== MATR3 (Matrin 3), Equus caballus [A0A3Q2H0Y6] ==

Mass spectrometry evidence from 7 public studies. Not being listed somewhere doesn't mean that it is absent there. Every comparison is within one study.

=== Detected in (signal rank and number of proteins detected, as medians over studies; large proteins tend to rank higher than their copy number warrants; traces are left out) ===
  right ventricle: rank 680 of 4600 (1 study)
  endometrium: rank 470 of 2000 (1 study)
  deep digital flexor tendon: rank 790 of 3900 (1 study)
  superficial digital flexor tendon: rank 880 of 4600 (1 study)
  common digital extensor tendon: rank 820 of 3800 (1 study)
  articular cartilage: rank 740 of 3000 (1 study)
  left ventricle: rank 870 of 3600 (2 studies, 730 to 1000)
  right atrium: rank 980 of 3900 (2 studies, 790 to 1200)
  left atrium: rank 1000 of 3100 (3 studies, 720 to 1500)
  myofibroblasts: rank 1900 of 3200 (1 study)